# XP_020952292.1, glutathione peroxidase 7 in Sus scrofa

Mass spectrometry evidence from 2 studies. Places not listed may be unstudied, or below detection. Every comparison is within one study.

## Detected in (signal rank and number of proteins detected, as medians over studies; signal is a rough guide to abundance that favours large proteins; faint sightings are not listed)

skeletal muscle (thigh)  no. 830 of 1700 (1 study)
skeletal muscle (upper arm)  no. 1000 of 1600 (1 study)
muscle satellite cells  no. 1700 of 2700 (1 study)